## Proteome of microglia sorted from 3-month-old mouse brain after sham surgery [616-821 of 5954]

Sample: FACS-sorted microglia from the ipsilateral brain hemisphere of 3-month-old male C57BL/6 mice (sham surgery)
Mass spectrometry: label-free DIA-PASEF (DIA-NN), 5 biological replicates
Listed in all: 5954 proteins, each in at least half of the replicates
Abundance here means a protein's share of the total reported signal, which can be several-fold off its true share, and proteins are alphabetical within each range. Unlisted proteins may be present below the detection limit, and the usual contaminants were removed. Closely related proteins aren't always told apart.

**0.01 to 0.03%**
gene	name
4931406C07Rik	RIKEN cDNA 4931406C07 gene
Abi1	Abl interactor 1
Acaa1a	3-ketoacyl-CoA thiolase A, peroxisomal
Acadvl	Very long-chain specific acyl-CoA dehydrogenase, mitochondrial
Acp1	Low molecular weight phosphotyrosine protein phosphatase
Actr1a	Alpha-centractin
Adh5	Alcohol dehydrogenase class-3
Ahcy	Adenosylhomocysteinase
Ak2	Adenylate kinase 2, mitochondrial
Akap8	A-kinase anchor protein 8
Akr1b10	aldose reductase
Aldh6a1	Methylmalonate-semialdehyde/malonate-semialdehyde dehydrogenase [acylating], mitochondrial
Apbb1ip	Amyloid beta A4 precursor protein-binding family B member 1-interacting protein
Arpc1b	Actin-related protein 2/3 complex subunit 1B
Arpc3	Actin-related protein 2/3 complex subunit 3
Arvcf	Splicing regulator ARVCF
Atp1a1	Sodium/potassium-transporting ATPase subunit alpha-1
Atp5if1	ATPase inhibitor, mitochondrial
Atp6v1g1	V-type proton ATPase subunit G 1
Atp8a1	Phospholipid-transporting ATPase IA
Baz1b	Tyrosine-protein kinase BAZ1B
Bclaf1	Bcl-2-associated transcription factor 1
Bub3	Mitotic checkpoint protein BUB3
Cct2	T-complex protein 1 subunit beta
Cct3	T-complex protein 1 subunit gamma
Cdc37	Hsp90 co-chaperone Cdc37
Ckap4	Cytoskeleton-associated protein 4
Clint1	Clathrin interactor 1
Clip2	CAP-Gly domain-containing linker protein 2
Cltb	Clathrin light chain B
Cox6b1	Cytochrome c oxidase subunit 6B1
Cpa4	Carboxypeptidase A4
Cryba4	Beta-crystallin A4
Csf1r	Macrophage colony-stimulating factor 1 receptor
Cstf2	Cleavage stimulation factor subunit 2
Ctbp1	C-terminal-binding protein 1
Ctsh	Pro-cathepsin H
Cyb5r3	NADH-cytochrome b5 reductase 3
Cycs	Cytochrome c, somatic
Cyfip1	Cytoplasmic FMR1-interacting protein 1
Dad1	Dolichyl-diphosphooligosaccharide--protein glycosyltransferase subunit DAD1
Dbnl	Drebrin-like protein
Dctn2	Dynactin subunit 2
Ddx1	ATP-dependent RNA helicase DDX1
Decr1	2,4-dienoyl-CoA reductase [(3E)-enoyl-CoA-producing], mitochondrial
Dlst	Dihydrolipoyllysine-residue succinyltransferase component of 2-oxoglutarate dehydrogenase complex, mitochondrial
Dnajc8	DnaJ homolog subfamily C member 8
Dock2	Dedicator of cytokinesis protein 2
Dr1	Protein Dr1
Dusp3	Dual specificity protein phosphatase 3
Eftud2	116 kDa U5 small nuclear ribonucleoprotein component
Eif3j1/Eif3j2	Eukaryotic translation initiation factor 3 subunit J-A
Eloc	Elongin-C
Esd	S-formylglutathione hydrolase
Fam98b	Protein FAM98B
Fbl	rRNA 2'-O-methyltransferase fibrillarin
Fermt3	Fermitin family homolog 3
Fis1	Mitochondrial fission 1 protein
Fubp3	Far upstream element (FUSE) binding protein 3
Ganab	Neutral alpha-glucosidase AB
Gar1	H/ACA ribonucleoprotein complex subunit 1
Gnas	Guanine nucleotide-binding protein G(s) subunit alpha isoforms short
Gng10	Guanine nucleotide-binding protein G(I)/G(S)/G(O) subunit gamma-10
Gngt2	Guanine nucleotide-binding protein G(I)/G(S)/G(O) subunit gamma-T2
Gns	N-acetylglucosamine-6-sulfatase
Gpd2	Glycerol-3-phosphate dehydrogenase, mitochondrial
Gpi	Glucose-6-phosphate isomerase
Gsn	Gelsolin
Gss	Glutathione synthetase
Hadha	Trifunctional enzyme subunit alpha, mitochondrial
Hars1	Histidine--tRNA ligase, cytoplasmic
Hbb-bs	Beta-globin
Hebp1	Heme-binding protein 1
Hexa	Beta-hexosaminidase subunit alpha
Hspa4	Heat shock 70 kDa protein 4
Hyou1	Hypoxia up-regulated protein 1
Ighg2c	Immunoglobulin heavy constant gamma 2C
Ikzf1	DNA-binding protein Ikaros
Ilf3	Interleukin enhancer-binding factor 3
Impa1	Inositol monophosphatase 1
Ipo7	Importin-7
Itgb5	Integrin beta-5
Lamtor2	Ragulator complex protein LAMTOR2
Lap3	Cytosol aminopeptidase
Lgals9	Galectin-9
Lims1	LIM and senescent cell antigen-like-containing domain protein 1
Lman2	Vesicular integral-membrane protein VIP36
Lpxn	Leupaxin
Lrpap1	Alpha-2-macroglobulin receptor-associated protein
Lrrc59	Leucine-rich repeat-containing protein 59
Lsm2	U6 snRNA-associated Sm-like protein LSm2
Ly86	Lymphocyte antigen 86
Lypla1	Acyl-protein thioesterase 1
M6pr	Cation-dependent mannose-6-phosphate receptor
Mecp2	Methyl-CpG-binding protein 2
Mef2c	Myocyte-specific enhancer factor 2C
Mesd	LRP chaperone MESD
Mlh3	MutL homolog 3
Mob1b/Mob1a	MOB kinase activator 1B
Mocs3	Adenylyltransferase and sulfurtransferase MOCS3
Mpo	Myeloperoxidase
Mthfd1	C-1-tetrahydrofolate synthase, cytoplasmic
Myef2	Myelin expression factor 2
Nap1l4	Nucleosome assembly protein 1-like 4
Napa	Alpha-soluble NSF attachment protein
Nckap1l	Nck-associated protein 1-like
Ndufa2	NADH dehydrogenase [ubiquinone] 1 alpha subcomplex subunit 2
Ndufs2	NADH dehydrogenase [ubiquinone] iron-sulfur protein 2, mitochondrial
Ndufs4	NADH dehydrogenase [ubiquinone] iron-sulfur protein 4, mitochondrial
Nipsnap1	Protein NipSnap homolog 1
Nipsnap2	Protein NipSnap homolog 2
Nme2	Nucleoside diphosphate kinase B
Nr2c2	Nuclear receptor subfamily 2 group C member 2
Nras	GTPase NRas
Nup153	Nuclear pore complex protein Nup153
Nup93	Nuclear pore complex protein Nup93
Ostf1	Osteoclast-stimulating factor 1
Pcmt1	Protein-L-isoaspartate(D-aspartate) O-methyltransferase
Pcnp	PEST proteolytic signal-containing nuclear protein
Pdha1	Pyruvate dehydrogenase E1 component subunit alpha, somatic form, mitochondrial
Pfdn1	Prefoldin subunit 1
Pfdn6	Prefoldin subunit 6
Pgls	6-phosphogluconolactonase
Phf5a	PHD finger-like domain-containing protein 5A
Pip4k2a	Phosphatidylinositol 5-phosphate 4-kinase type-2 alpha
Pla2g15	Lysosomal phospholipase A and acyltransferase
Polr2j	DNA-directed RNA polymerase II subunit RPB11
Ppa2	Inorganic pyrophosphatase 2, mitochondrial
Ppp1cc	Serine/threonine-protein phosphatase PP1-gamma catalytic subunit
Ppp2ca	Serine/threonine-protein phosphatase 2A catalytic subunit alpha isoform
Ppp3r1	Calcineurin subunit B type 1
Prpf19	Pre-mRNA-processing factor 19
Prpf40a	Pre-mRNA-processing factor 40 homolog A
Psma2	Proteasome subunit alpha type-2
Psmb3	Proteasome subunit beta type-3
Psmb7	Proteasome subunit beta type-7
Psmb8	Proteasome subunit beta type-8
Psmd11	26S proteasome non-ATPase regulatory subunit 11
Psmd12	26S proteasome non-ATPase regulatory subunit 12
Psmd14	26S proteasome non-ATPase regulatory subunit 14
Psmd8	26S proteasome non-ATPase regulatory subunit 8
Ptbp2	Polypyrimidine tract-binding protein 2
Ptpn1	Tyrosine-protein phosphatase non-receptor type 1
Puf60	Poly(U)-binding-splicing factor PUF60
Purb	Transcriptional regulator protein Pur-beta
Ralb	Ras-related protein Ral-B
Ranbp3	Ran-binding protein 3
Rbm25	RNA-binding protein 25
Rbm39	RNA-binding protein 39
Rcc2	Protein RCC2
Rp2	Protein XRP2
Rpl27	Large ribosomal subunit protein eL27
Rpl31	Large ribosomal subunit protein eL31
Rpl7a	Large ribosomal subunit protein eL8
Rps11	Small ribosomal subunit protein uS17
Rps17	Small ribosomal subunit protein eS17
Rps21	Small ribosomal subunit protein eS21
Rps6	Small ribosomal subunit protein eS6
Rps7	Small ribosomal subunit protein eS7
Rsu1	Ras suppressor protein 1
Rtcb	RNA-splicing ligase RtcB homolog
Rtn1	Reticulon-1
Rtn4	Reticulon-4
S100a13	Protein S100-A13
Safb2	Scaffold attachment factor B2
Sdf2l1	Stromal cell-derived factor 2-like protein 1
Sdf4	45 kDa calcium-binding protein
Sf1	Splicing factor 1
Sf3a2	Splicing factor 3A subunit 2
Sf3b1	Splicing factor 3B subunit 1
Sf3b6	Splicing factor 3B subunit 6
Skp1	S-phase kinase-associated protein 1
Smap	Small acidic protein
Smc1a	Structural maintenance of chromosomes protein 1A
Smc3	Structural maintenance of chromosomes protein 3
Smndc1	Survival of motor neuron-related-splicing factor 30
Snrpc	U1 small nuclear ribonucleoprotein C
Snx1	Sorting nexin-1
Snx3	Sorting nexin-3
Spcs3	Signal peptidase complex subunit 3
Sqor	Sulfide:quinone oxidoreductase, mitochondrial
Srrm2	Serine/arginine repetitive matrix protein 2
Srrt	Serrate RNA effector molecule homolog
Ssb	Lupus La protein homolog
Sumo1	Small ubiquitin-related modifier 1
Tax1bp3	Tax1-binding protein 3
Tcea1	Transcription elongation factor A protein 1
Tcof1	Treacle protein
Tgm2	Protein-glutamine gamma-glutamyltransferase 2
Tpm1	Tropomyosin alpha-1 chain
Tra2a	Transformer-2 protein homolog alpha
Trir	Telomerase RNA component interacting RNase
Trmt112	Multifunctional methyltransferase subunit TRM112-like protein
Twf2	Twinfilin-2
Txndc17	Thioredoxin domain-containing protein 17
Uap1l1	UDP-N-acetylhexosamine pyrophosphorylase-like protein 1
Uba2	SUMO-activating enzyme subunit 2
Ubxn1	UBX domain-containing protein 1
Uqcrb	Cytochrome b-c1 complex subunit 7
Usp14	Ubiquitin carboxyl-terminal hydrolase 14
Vcl	Vinculin
Vma21	Vacuolar ATPase assembly integral membrane protein Vma21
Vrk1	Serine/threonine-protein kinase VRK1
Zc3h13	Zinc finger CCCH domain-containing protein 13
Znf207	BUB3-interacting and GLEBS motif-containing protein ZNF207
Zzef1	Zinc finger ZZ-type and EF-hand domain-containing protein 1